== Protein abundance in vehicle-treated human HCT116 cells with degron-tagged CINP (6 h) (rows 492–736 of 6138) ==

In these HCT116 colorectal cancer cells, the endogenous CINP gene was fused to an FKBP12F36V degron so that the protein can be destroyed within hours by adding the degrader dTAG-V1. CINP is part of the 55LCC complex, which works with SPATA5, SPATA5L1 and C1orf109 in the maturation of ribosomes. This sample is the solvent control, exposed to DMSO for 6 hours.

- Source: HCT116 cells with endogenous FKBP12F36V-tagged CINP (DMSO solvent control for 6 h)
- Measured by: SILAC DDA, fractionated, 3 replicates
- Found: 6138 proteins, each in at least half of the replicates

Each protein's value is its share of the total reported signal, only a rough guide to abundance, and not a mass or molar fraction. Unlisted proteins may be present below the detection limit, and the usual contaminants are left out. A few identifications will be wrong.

rank,gene,share (%)
492,DFFA,0.042
493,BAG6,0.042
494,MRPS22,0.041
495,NUP155,0.041
496,CSNK2A1/CSNK2A3,0.041
497,NAMPT,0.041
498,HEATR1,0.041
499,JUP,0.041
500,PSMA5,0.041
501,SMARCA5,0.041
502,SLTM,0.041
503,IGF2BP3,0.041
504,RPS5,0.041
505,GSPT1,0.041
506,CPNE3,0.041
507,CKMT1A,0.041
508,NUP98,0.041
509,NOC3L,0.041
510,FDXR,0.041
511,IDH1,0.04
512,ESD,0.04
513,NAP1L4,0.04
514,TOMM70,0.04
515,EIF4G2,0.04
516,NUDT4B,0.04
517,ACACA,0.04
518,ECHS1,0.04
519,UBE2H,0.04
520,SF1,0.04
521,CLUH,0.04
522,DPYSL5,0.04
523,IDH3A,0.039
524,DLST,0.039
525,NAP1L1,0.039
526,DDX1,0.039
527,ATP6V1A,0.039
528,ELOC,0.039
529,EPPK1,0.039
530,DCTN1,0.039
531,TUBB6,0.039
532,PRPF6,0.039
533,TJP1,0.039
534,LIMA1,0.039
535,NSUN2,0.039
536,GSR,0.039
537,HSPH1,0.039
538,PTCD3,0.039
539,TCERG1,0.039
540,NACA,0.038
541,SF3A3,0.038
542,EIF3C/EIF3CL,0.038
543,ELAVL1,0.038
544,TXNRD1,0.038
545,BZW1,0.038
546,RPS26/RPS26P11,0.038
547,PSMA2,0.038
548,ATP5PO,0.038
549,MACROH2A1,0.038
550,TUBB8,0.038
551,IDE,0.038
552,CKAP5,0.038
553,UBR4,0.038
554,PNP,0.038
555,MYH14,0.038
556,PSMD12,0.038
557,ATXN2L,0.038
558,AIMP2,0.037
559,GMPR2,0.037
560,TPM2,0.037
561,WARS1,0.037
562,AK2,0.037
563,RPS21,0.037
564,CSTB,0.037
565,EIF2S2,0.037
566,PCBP2,0.037
567,YWHAQ,0.037
568,TCEA1,0.037
569,PSMC6,0.037
570,CCDC47,0.037
571,TIMM44,0.037
572,UQCRC1,0.037
573,USP10,0.037
574,RPL35,0.036
575,PMPCA,0.036
576,GLG1,0.036
577,COTL1,0.036
578,MYO1C,0.036
579,GNL2,0.036
580,ASH1L,0.036
581,ARF1/ARF3,0.036
582,STOML2,0.036
583,USP5,0.036
584,PSMB1,0.036
585,KRR1,0.036
586,XRN2,0.036
587,PDP1,0.036
588,CYB5R3,0.036
589,PFAS,0.036
590,UQCRC2,0.036
591,MTHFD2,0.036
592,RPS28,0.036
593,PRDX3,0.036
594,MYH10,0.036
595,RPS15A,0.036
596,NDUFS1,0.036
597,HSP90AB2P,0.035
598,SARS1,0.035
599,CAPRIN1,0.035
600,GSTO1,0.035
601,RNPEP,0.035
602,KTN1,0.035
603,H1-0,0.035
604,PDHB,0.035
605,EPHA2,0.035
606,MTDH,0.034
607,PRRC2C,0.034
608,GNB1,0.034
609,PFKM,0.034
610,EIF4H,0.034
611,PRPF19,0.034
612,DNAJA2,0.034
613,SET/SETSIP,0.034
614,ITGB1,0.034
615,EDC4,0.034
616,FUBP3,0.034
617,DEK,0.034
618,UQCRFS1/UQCRFS1P1,0.034
619,UBE2I,0.034
620,PES1,0.034
621,S100A6,0.034
622,SUGT1,0.034
623,DNMT1,0.034
624,PPID,0.034
625,CHORDC1,0.034
626,NSF,0.034
627,DDX27,0.034
628,ACOT9,0.033
629,ADH5,0.033
630,TRIM25,0.033
631,PALM2AKAP2,0.033
632,CTTN,0.033
633,PRPF40A,0.033
634,ELAC2,0.033
635,DNAJB1,0.033
636,UPF1,0.033
637,ACOT7,0.033
638,PRRC2A,0.033
639,NSFL1C,0.033
640,CDK1,0.033
641,NOMO2/NOMO3,0.033
642,RPL22L1,0.033
643,COMT,0.033
644,CTNNB1,0.033
645,RCC2,0.033
646,ANXA11,0.033
647,GRHPR,0.033
648,RAC1,0.033
649,HPRT1,0.033
650,COPS4,0.033
651,ANP32B,0.033
652,U2AF1,0.032
653,TMSB4X,0.032
654,PHGDH,0.032
655,ARHGDIA,0.032
656,HARS1,0.032
657,IARS2,0.032
658,RBM4,0.032
659,TTLL12,0.032
660,RFC4,0.032
661,PSMB7,0.032
662,LASP1,0.032
663,PELP1,0.032
664,STRAP,0.032
665,EIF3M,0.032
666,AIFM1,0.032
667,RAB10,0.032
668,ALDH7A1,0.032
669,DNM2,0.032
670,MARCKS,0.032
671,RRP1B,0.032
672,AGPS,0.031
673,WDR36,0.031
674,MT-CO2,0.031
675,MISP,0.031
676,ACSL5,0.031
677,EIF3H,0.031
678,HNRNPUL1,0.031
679,SRSF11,0.031
680,MRPS31,0.031
681,AP2B1,0.031
682,RPL34,0.031
683,ATP5PD,0.031
684,SLC16A3,0.031
685,PNN,0.031
686,AK1,0.031
687,SRSF9,0.031
688,CNOT1,0.03
689,VPS35,0.03
690,CAPNS1,0.03
691,UHRF1,0.03
692,SNRPD3,0.03
693,FUS,0.03
694,TMED10,0.03
695,ESYT1,0.03
696,GAPVD1,0.03
697,FARSA,0.03
698,UTP14A,0.03
699,TBRG4,0.03
700,UBE2K,0.03
701,BAZ1B,0.03
702,PMPCB,0.03
703,MYO18A,0.03
704,SART1,0.03
705,FTH1,0.03
706,PITRM1,0.03
707,CAPZB,0.03
708,PSIP1,0.03
709,PPM1G,0.03
710,CCDC124,0.03
711,RPL38,0.03
712,NUP93,0.03
713,PGAM1,0.03
714,PSMD7,0.03
715,SNRPA1,0.03
716,TRMT10C,0.03
717,COX6C,0.03
718,SNRPA,0.03
719,RBM28,0.03
720,PCK2,0.029
721,MRTO4,0.029
722,PALLD,0.029
723,SEC31A,0.029
724,CTSD,0.029
725,NUDT21,0.029
726,BRIX1,0.029
727,HP1BP3,0.029
728,ITGA3,0.029
729,EIF3I,0.029
730,GDF15,0.029
731,ITPR3,0.029
732,MSH6,0.029
733,CTSB,0.029
734,RRP1,0.029
735,BCAP31,0.029
736,DDX23,0.029